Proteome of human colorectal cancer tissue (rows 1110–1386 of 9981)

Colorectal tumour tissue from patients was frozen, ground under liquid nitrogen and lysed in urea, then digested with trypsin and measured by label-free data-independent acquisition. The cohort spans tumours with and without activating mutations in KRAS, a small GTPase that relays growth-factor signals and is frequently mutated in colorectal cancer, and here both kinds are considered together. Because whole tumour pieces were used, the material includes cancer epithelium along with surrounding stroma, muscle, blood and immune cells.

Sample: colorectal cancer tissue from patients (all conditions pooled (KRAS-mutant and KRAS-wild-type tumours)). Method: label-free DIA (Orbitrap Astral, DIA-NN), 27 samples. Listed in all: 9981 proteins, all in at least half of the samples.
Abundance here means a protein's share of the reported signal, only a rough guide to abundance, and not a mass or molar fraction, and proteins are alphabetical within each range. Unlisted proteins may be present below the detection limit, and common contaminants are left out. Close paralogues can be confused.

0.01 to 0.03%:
Alanine--tRNA ligase, cytoplasmic (AARS1); ATP-binding cassette sub-family F member 1 (ABCF1); sn-1-specific diacylglycerol lipase ABHD11 (ABHD11); Acetyl-CoA acetyltransferase, cytosolic (ACAT2); Acyl-coenzyme A thioesterase 13 (ACOT13); Peroxisomal succinyl-coenzyme A thioesterase (ACOT4); Cytosolic acyl coenzyme A thioester hydrolase (ACOT7); Angiotensinogen (AGT); Activator of 90 kDa heat shock protein ATPase homolog 1 (AHSA1); Aminoacyl tRNA synthase complex-interacting multifunctional protein 1 (AIMP1); Adenylate kinase 4, mitochondrial (AK4); Microtubule organization protein AKNA (AKNA); Cytosolic 10-formyltetrahydrofolate dehydrogenase (ALDH1L1); Protein AMBP (AMBP); AP-1 complex subunit mu-1 (AP1M1); AP-2 complex subunit mu (AP2M1); Apolipoprotein C-I (APOC1); Apolipoprotein D (APOD); Apolipoprotein E (APOE); ADP-ribosylation factor-like protein 8B (ARL8B); Actin-related protein 2/3 complex subunit 1A (ARPC1A); Asporin (ASPN); Atlastin-3 (ATL3); ATP synthase subunit epsilon-like protein, mitochondrial (ATP5F1EP2); ATP synthase F(0) complex subunit j, mitochondrial (ATP5MJ); Breast carcinoma-amplified sequence 1 (BCAS1); 3'(2'),5'-bisphosphate nucleotidase 1 (BPNT1).
eIF5-mimic protein 2 (BZW1); Complement C1q subcomponent subunit A (C1QA); Complement C1q subcomponent subunit C (C1QC); Calcium-binding protein 39 (CAB39); Caprin-1 (CAPRIN1); Caspase-1 (CASP1); Cell cycle and apoptosis regulator protein 2 (CCAR2); Coiled-coil domain containing 9 (CCDC9); CD151 antigen (CD151); CD2-associated protein (CD2AP); Membrane cofactor protein (CD46); CD63 antigen (CD63); Protein CDV3 homolog (CDV3); Cell adhesion molecule CEACAM7 (CEACAM7); Centrosomal protein of 170 kDa (CEP170); Cocaine esterase (CES2); Cold-inducible RNA-binding protein (CIRBP); CDGSH iron-sulfur domain-containing protein 1 (CISD1); Chloride intracellular channel protein 4 (CLIC4); Clathrin interactor 1 (CLINT1); Carboxymethylenebutenolidase homolog (CMBL); COX assembly mitochondrial protein homolog (CMC1); 2',3'-cyclic-nucleotide 3'-phosphodiesterase (CNP); Collagen alpha-2(V) chain (COL5A2); Mast cell carboxypeptidase A (CPA3); Copine-3 (CPNE3); Carnitine O-palmitoyltransferase 1, liver isoform (CPT1A).
Alpha-crystallin B chain (CRYAB); Quinone oxidoreductase (CRYZ); Tyrosine-protein kinase CSK (CSK); C-terminal-binding protein 2 (CTBP2); Lysosomal protective protein (CTSA); Pro-cathepsin H (CTSH); NADPH oxidase 2 (CYBB); Drebrin-like protein (DBNL); Dynactin subunit 1 (DCTN1); dCTP pyrophosphatase 1 (DCTPP1); Putative hydrolase DDAH2 (DDAH2); DNA damage-binding protein 1 (DDB1); ATP-dependent RNA helicase DDX3X (DDX3X); DnaJ homolog subfamily C member 2 (DNAJC2); Dynamin-1-like protein (DNM1L); Cytoplasmic dynein 1 light intermediate chain 2 (DYNC1LI2); Eukaryotic translation elongation factor 1 epsilon-1 (EEF1E1); Eukaryotic translation initiation factor 2 subunit 2 (EIF2S2); Eukaryotic translation initiation factor 3 subunit A (EIF3A); Eukaryotic translation initiation factor 3 subunit F (EIF3F); Eukaryotic translation initiation factor 3 subunit I (EIF3I); Eukaryotic translation initiation factor 3 subunit J (EIF3J); Eukaryotic translation initiation factor 4B (EIF4B); Eukaryotic translation initiation factor 4 gamma 1 (EIF4G1); Neutrophil elastase (ELANE); Gamma-enolase (ENO2); Alpha-endosulfine (ENSA).
Epoxide hydrolase 1 (EPHX1); Endoplasmic reticulum aminopeptidase 1 (ERAP1); Erlin-2 (ERLIN2); ERO1-like protein alpha (ERO1A); Eukaryotic peptide chain release factor subunit 1 (ETF1); Junctional adhesion molecule A (F11R); Oxaloacetate tautomerase FAHD1, mitochondrial (FAHD1); Phenylalanine--tRNA ligase beta subunit (FARSB); Fibulin-5 (FBLN5); Fructose-1,6-bisphosphatase 1 (FBP1); Farnesyl pyrophosphate synthase (FDPS); Flap endonuclease 1 (FEN1); Four and a half LIM domains protein 2 (FHL2); Peptidyl-prolyl cis-trans isomerase FKBP10 (FKBP10); Fascin (FSCN1); Far upstream element-binding protein 3 (FUBP3); UDP-glucose 4-epimerase (GALE); Galactose mutarotase (GALM); Glycine--tRNA ligase (GARS1); Gamma-glutamylcyclotransferase (GGCT); Guanine nucleotide-binding protein-like 3 (GNL3); Glucosamine-6-phosphate deaminase 1 (GNPDA1); Glycerol-3-phosphate dehydrogenase, mitochondrial (GPD2); Growth factor receptor-bound protein 2 (GRB2); Eukaryotic peptide chain release factor GTP-binding subunit ERF3A (GSPT1); Eukaryotic peptide chain release factor GTP-binding subunit ERF3B (GSPT2); Glycogenin-1 (GYG1).
Histone H1.0 (H1-0); Host cell factor C1 (HCFC1); Heme-binding protein 2 (HEBP2); Adenosine 5'-monophosphoramidase HINT2 (HINT2); Histamine N-methyltransferase (HNMT); Heterochromatin protein 1-binding protein 3 (HP1BP3); Hypoxanthine-guanine phosphoribosyltransferase (HPRT1); Estradiol 17-beta-dehydrogenase 11 (HSD17B11); Isoleucine--tRNA ligase, cytoplasmic (IARS1); Immunoglobulin heavy constant gamma 3 (IGHG3); Immunoglobulin kappa variable 1-5 (IGKV1-5); Immunoglobulin kappa variable 2-30 (IGKV2-30); Immunoglobulin lambda variable 1-51 (IGLV1-51); Immunoglobulin lambda variable 7-46 (IGLV7-46); Interleukin-18 (IL18); Isochorismatase domain-containing protein 1 (ISOC1); Isochorismatase domain-containing protein 2 (ISOC2); IST1 homolog (IST1); Integrin alpha-6 (ITGA6); Integrin beta-4 (ITGB4); Inter-alpha-trypsin inhibitor heavy chain H1 (ITIH1); Isovaleryl-CoA dehydrogenase, mitochondrial (IVD); Lysine--tRNA ligase (KARS1); BTB/POZ domain-containing protein KCTD12 (KCTD12); Kinesin-1 heavy chain (KIF5B); Laminin subunit beta-1 (LAMB1); Galectin-9 (LGALS9).
Galectin-9B (LGALS9B/LGALS9C); LIM domain and actin-binding protein 1 (LIMA1); U6 snRNA-associated Sm-like protein LSm3 (LSM3); Lymphocyte-specific protein 1 (LSP1); Latent-transforming growth factor beta-binding protein 1 (LTBP1); Latexin (LXN); Tyrosine-protein kinase Lyn (LYN); Acyl-protein thioesterase 2 (LYPLA2); Protein mago nashi homolog (MAGOH); Mitogen-activated protein kinase 3 (MAPK3); Methionine--tRNA ligase, cytoplasmic (MARS1); Methionine adenosyltransferase 2 subunit beta (MAT2B); Muscleblind-like protein 2 (MBNL2); Myeloid cell nuclear differentiation antigen (MNDA); S-methyl-5'-thioadenosine phosphorylase (MTAP); Mitochondrial carrier homolog 2 (MTCH2); Protein LYRIC (MTDH); Mucin-13 (MUC13); Unconventional myosin-Id (MYO1D); N-acetyl-D-glucosamine kinase (NAGK); Nucleosome assembly protein 1-like 4 (NAP1L4); Alpha-soluble NSF attachment protein (NAPA); Nuclear autoantigenic sperm protein (NASP); NADH dehydrogenase [ubiquinone] 1 alpha subcomplex subunit 10, mitochondrial (NDUFA10); NADH dehydrogenase [ubiquinone] 1 alpha subcomplex subunit 9, mitochondrial (NDUFA9); NADH dehydrogenase [ubiquinone] 1 beta subcomplex subunit 3 (NDUFB3); NADH dehydrogenase [ubiquinone] 1 beta subcomplex subunit 9 (NDUFB9).
NADH dehydrogenase [ubiquinone] iron-sulfur protein 2, mitochondrial (NDUFS2); NADH dehydrogenase [ubiquinone] flavoprotein 1, mitochondrial (NDUFV1); Cysteine desulfurase (NFS1); Na(+)/H(+) exchange regulatory cofactor NHE-RF1 (NHERF1); Protein Niban 2 (NIBAN2); Nidogen-1 (NID1); Omega-amidase NIT2 (NIT2); BOS complex subunit NOMO2 (NOMO2); Nitric oxide synthase-interacting protein (NOSIP); NSFL1 cofactor p47 (NSFL1C); Nucleobindin-1 (NUCB1); ADP-sugar pyrophosphatase (NUDT5); OCIA domain-containing protein 1 (OCIAD1); Serine/threonine-protein kinase OSR1 (OXSR1); Platelet-activating factor acetylhydrolase IB subunit beta (PAFAH1B1); PALM2-AKAP2 fusion protein (PALM2AKAP2); Alpha-parvin (PARVA); Protein disulfide-isomerase A5 (PDIA5); PDZ and LIM domain protein 3 (PDLIM3); Astrocytic phosphoprotein PEA-15 (PEA15); Xaa-Pro dipeptidase (PEPD); Prefoldin subunit 6 (PFDN6); ATP-dependent 6-phosphofructokinase, liver type (PFKL); Membrane-associated progesterone receptor component 2 (PGRMC2); Multifunctional procollagen lysine hydroxylase and glycosyltransferase LH3 (PLOD3); Protein phosphatase 1A (PPM1A); Protein phosphatase 1G (PPM1G).
Serine/threonine-protein phosphatase 6 catalytic subunit (PPP6C); Proteoglycan 3 (PRG3); DNA primase small subunit (PRIM1); Protein arginine N-methyltransferase 1 (PRMT1); Pre-mRNA-processing-splicing factor 8 (PRPF8); Protein PRRC1 (PRRC1); Proteasome subunit beta type-3 (PSMB3); Proteasome subunit beta type-7 (PSMB7); Proteasome subunit beta type-8 (PSMB8); 26S proteasome regulatory subunit 6B (PSMC4); 26S proteasome regulatory subunit 10B (PSMC6); 26S proteasome non-ATPase regulatory subunit 11 (PSMD11); 26S proteasome non-ATPase regulatory subunit 2 (PSMD2); 26S proteasome non-ATPase regulatory subunit 8 (PSMD8); Proteasome activator complex subunit 3 (PSME3); Paraspeckle component 1 (PSPC1); Pyrroline-5-carboxylate reductase 1, mitochondrial (PYCR1); Glycogen phosphorylase, liver form (PYGL); Glutamine--tRNA ligase (QARS1); Dihydropteridine reductase (QDPR); Ras-related protein Rab-18 (RAB18); Ras-related protein Rab-33B (RAB33B); Ras-related protein Rab-8A (RAB8A); Ras-related protein Ral-A (RALA); Rho-related GTP-binding protein RhoG (RHOG); Aminopeptidase B (RNPEP); Small ribosomal subunit protein eS17 (RPS17).
Small ribosomal subunit protein uS12 (RPS23); Small ribosomal subunit protein eS26 (RPS26); Ribosomal protein eS27-like (RPS27L); Ras-related protein R-Ras (RRAS); Protein S100-A13 (S100A13); Small COPII coat GTPase SAR1B (SAR1B); SAP domain-containing ribonucleoprotein (SARNP); Serine--tRNA ligase, cytoplasmic (SARS1); Ribosome maturation protein SBDS (SBDS); Protein transport protein Sec24C (SEC24C); Protein transport protein Sec24D (SEC24D); Protein transport protein Sec61 subunit beta (SEC61B); SERPINE1 mRNA-binding protein 1 (SERBP1); Serpin B5 (SERPINB5); Splicing factor 3B subunit 1 (SF3B1); Splicing factor 3B subunit 3 (SF3B3); Sideroflexin-1 (SFXN1); Tricarboxylate transport protein, mitochondrial (SLC25A1); Mitochondrial 2-oxoglutarate/malate carrier protein (SLC25A11); ADP/ATP translocase 1 (SLC25A4); SRA stem-loop-interacting RNA-binding protein, mitochondrial (SLIRP); U1 small nuclear ribonucleoprotein 70 kDa (SNRNP70); U1 small nuclear ribonucleoprotein A (SNRPA); Sorting nexin-2 (SNX2); Sorbin and SH3 domain-containing protein 1 (SORBS1); Sorbitol dehydrogenase (SORD); Sepiapterin reductase (SPR).
Signal recognition particle receptor subunit beta (SRPRB); Stomatin-like protein 2, mitochondrial (STOML2); Serine-threonine kinase receptor-associated protein (STRAP); Sulfotransferase 1B1 (SULT1B1); Small ubiquitin-related modifier 1 (SUMO1); TAR DNA-binding protein 43 (TARDBP); Threonine--tRNA ligase 1, cytoplasmic (TARS1); Trefoil factor 3 (TFF3); Transferrin receptor protein 1 (TFRC); Thyroid hormone receptor-associated protein 3 (THRAP3); Mitochondrial import inner membrane translocase subunit TIM50 (TIMM50); Transmembrane 9 superfamily member 4 (TM9SF4); Transmembrane emp24 domain-containing protein 2 (TMED2); Transmembrane emp24 domain-containing protein 4 (TMED4); Voltage-gated monoatomic cation channel TMEM109 (TMEM109); Transmembrane protein 43 (TMEM43); Tropomodulin-3 (TMOD3); Thioredoxin-related transmembrane protein 1 (TMX1); 182 kDa tankyrase-1-binding protein (TNKS1BP1); DNA topoisomerase 1 (TOP1); DNA topoisomerase 2-binding protein 1 (TOPBP1); Tumor protein D54 (TPD52L2); Twinfilin-2 (TWF2); Alpha-taxilin (TXLNA); Ubiquitin-conjugating enzyme E2 K (UBE2K); Ubiquitin carboxyl-terminal hydrolase isozyme L3 (UCHL3); General vesicular transport factor p115 (USO1).
Ubiquitin carboxyl-terminal hydrolase 25 (USP25); Valine--tRNA ligase (VARS1); Vasodilator-stimulated phosphoprotein (VASP); Vacuolar protein sorting-associated protein 4B (VPS4B); Vacuolar protein sorting-associated protein VTA1 homolog (VTA1); WD repeat-containing protein 11 (WDR11); Exportin-1 (XPO1).